# Aar2 (Protein AAR2 homolog) in Mus musculus

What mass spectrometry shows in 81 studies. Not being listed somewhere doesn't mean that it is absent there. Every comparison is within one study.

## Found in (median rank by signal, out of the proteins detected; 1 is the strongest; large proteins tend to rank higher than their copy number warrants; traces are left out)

- Hepa 1-6 cells  no. 1200 of 7800 (1 study)
- marginal zone B cells  no. 1800 of 4900 (1 study)
- splenic marginal zone B cells  no. 1800 of 4900 (1 study)
- fetal liver HSPCs  no. 2000 of 3800 (1 study)
- activated CD4+ T cells  no. 2400 of 4800 (1 study)
- CGR8 cells  no. 2900 of 6000 (1 study)
- round spermatids  no. 3000 of 6100 (2 studies, 2500 to 3400)
- NIH-3T3 cells  no. 3000 of 5400 (2 studies, 2600 to 3300)
- embryonic stem cells  no. 3100 of 5700 (13 studies, middle half 2600 to 3900)
- MH22a cells  no. 3300 of 6300 (1 study)
- Pfa1 cells  no. 2700 of 4100 (1 study)
- BV-2 cells  no. 3800 of 8100 (1 study)
- retinal progenitor cells  no. 2900 of 4700 (1 study)
- embryonic fibroblasts  no. 3900 of 7700 (7 studies, 2700 to 6100)
- immortalized bone marrow-derived macrophages  no. 3500 of 6300 (1 study)
- somites  no. 3900 of 7500 (1 study)
- spermatocytes  no. 3800 of 7000 (1 study)
- MIN6 cells  no. 4200 of 8300 (1 study)
- anterior presomitic mesoderm  no. 4000 of 7500 (1 study)
- mini-oocytes  no. 3600 of 6000 (1 study)
- spermatogonia  no. 4000 of 7300 (1 study)
- posterior presomitic mesoderm  no. 4000 of 7400 (1 study)
- embryo head  no. 4100 of 7400 (1 study)
- BMA3.1A7 cells  no. 3600 of 5500 (1 study)
- activated B cells  no. 4300 of 7800 (2 studies, 4000 to 4600)
- J774A.1 cells  no. 3800 of 5900 (1 study)
- B cells  no. 4200 of 7000 (2 studies, 4100 to 4200)
- B16 cells  no. 3700 of 5600 (1 study)
- CD8+ T cells  no. 4200 of 7100 (6 studies, 3100 to 4900)
- Ba/F3 cells  no. 3900 of 5700 (1 study)
- pluripotent stem cells  no. 4300 of 7000 (1 study)
- blood progenitor cells  no. 4700 of 8300 (1 study)
- IMG microglial cells  no. 4700 of 7700 (2 studies, 4400 to 4900)
- cytotoxic T cells  no. 4400 of 6800 (2 studies)
- spinal cord stem cell cultures  no. 4700 of 7700 (1 study)
- striatum  no. 5100 of 8800 (1 study)
- muscle stem cells  no. 4500 of 6900 (1 study)
- hepatoma cells  no. 5100 of 8600 (1 study)
- spleen  no. 5200 of 8600 (2 studies, 4700 to 5600)
- Th2 cells  no. 4800 of 7200 (1 study)
- CD4+ T cells  no. 4800 of 7400 (3 studies, 4600 to 5300)
- hippocampus  no. 4600 of 6600 (1 study)
- cerebral cortex  no. 4800 of 7100 (2 studies, 4500 to 5000)
- testis  no. 5700 of 9600 (2 studies, 5200 to 6200)
- retina  no. 5100 of 7300 (1 study)
- visceral adipose tissue  no. 5900 of 8700 (1 study)
- subcutaneous adipose tissue  no. 5900 of 8700 (1 study)
- primary neurons  no. 6100 of 9200 (1 study)

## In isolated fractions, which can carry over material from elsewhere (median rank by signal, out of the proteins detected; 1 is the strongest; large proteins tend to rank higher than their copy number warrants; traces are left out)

- hippocampus, cytosol  no. 1600 of 7800 (1 study)
- cerebral cortex, cytosol  no. 1800 of 8200 (1 study)

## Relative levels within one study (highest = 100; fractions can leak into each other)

- BV-2 cells 100, microglia 21, cultured microglia 14
- fractions of neural stem cells: cytosol 100, whole 64, nucleus 31

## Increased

- LPS + IL-4 stimulation vs naive [primary B cells from mouse lymph nodes, activated in culture]: 5.2x (n=3)
- LPS and IL-4 (24 h) vs naive [CD19+ B cells sorted from lymph nodes of adult C57BL/6 mice]: 1.8x (n=3)
- anti-CD40 + IL-4 (40 h) vs naive [B cells purified from lymph nodes of adult C57BL/6 mice]: 1.8x (n=3)
- anti-IgM + anti-CD40 (40 h) vs naive [B cells purified from lymph nodes of adult C57BL/6 mice]: 1.9x (n=3)
- anti-IgM + anti-CD40 + IL-4 (40 h) vs naive [B cells purified from lymph nodes of adult C57BL/6 mice]: 2x (n=3)
- anti-IgM + IL-4 (40 h) vs naive [B cells purified from lymph nodes of adult C57BL/6 mice]: 2.1x (n=3)
- CD3/CD28 activation for 24 h vs non-stimulated, empty vector [primary CD4+ T cells from mice transduced with an empty vector]: 1.8x (n=4)
- CD3/CD28 activation for 48 h vs non-stimulated, empty vector [primary CD4+ T cells from mice transduced with an empty vector]: 2.1x (n=4)
- CD3/CD28 stimulation for 48 h vs not stimulated, Foxk1 knockout [CD8+ T cells from wild-type mice]: 2x (n=4)
- epiblast-like cells (48 h differentiation) vs naive embryonic stem cells, both wild type [epiblast-like cells differentiated for 48 h from mouse J1 embryonic stem cells vs naive mouse J1 embryonic stem cells cultured in 2i/LIF]: 1.7x (n=3)
- LPS (24 h) vs untreated [immortalized mouse macrophages (wild type)]: 1.9x (n=3)
- LPS (6 h) vs untreated, in MARCKS knockout cells [immortalized mouse macrophages with CRISPR MARCKS knockout]: 2.2x (n=3)
- LPS (24 h) vs untreated, in MARCKS knockout cells [immortalized mouse macrophages with CRISPR MARCKS knockout]: 1.6x (n=3)

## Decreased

- mTOR inhibitor (5 days) vs normal E4.5 [single pre-implantation mouse embryos]: quantified only in E4.5 normal (n=4)
- 4 weeks vs 1 week of age [brain of C57BL/6J mice]: 1.7x (n=9)
- Beng50 vs untreated, wild-type cells [cultured mouse cells with wild-type ZNG1]: 1.6x (n=4)
- 200 nM halofuginone (5 h) vs untreated, in eIF2α A/A cells [mouse embryonic fibroblasts with non-phosphorylatable eIF2α (S51A, A/A)]: 1.3x (n=2)
- mTOR inhibitor (48 h) vs untreated [mouse E14 embryonic stem cells]: 1.7x (n=3)
- Elp3 knockout vs control, both with 50 nM rapamycin [mouse EPP2 pancreatic cancer cells with doxycycline-induced Cas9]: 1.6x (n=5)
- 50 nM rapamycin (40 h) vs DMSO in Elp3 knockout cells [mouse EPP2 pancreatic cancer cells with doxycycline-induced Cas9]: 1.9x (n=5)
- 96 h vs 0 h [mouse embryonic stem cell-derived gastruloids]: 1.7x (n=3)
- heterozygous Chchd10 mutant knock-in vs wild type [heart tissue of mice]: 1.3x (n=4)
- 4 weeks vs 1 week of age [kidney of C57BL/6J mice]: 1.7x (n=10)
- zygotene vs leptotene spermatocytes [sorted male germ cells from mouse testis]: 2x (n=3)
- early diplotene vs late pachytene spermatocytes [sorted male germ cells from mouse testis]: 1.7x (n=3)

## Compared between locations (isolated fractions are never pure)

- nucleus vs whole cell input [mouse neural stem cells]: 2.1x lower (n=4)
- nucleus vs cytosol [mouse neural stem cells]: 3.4x lower (n=4)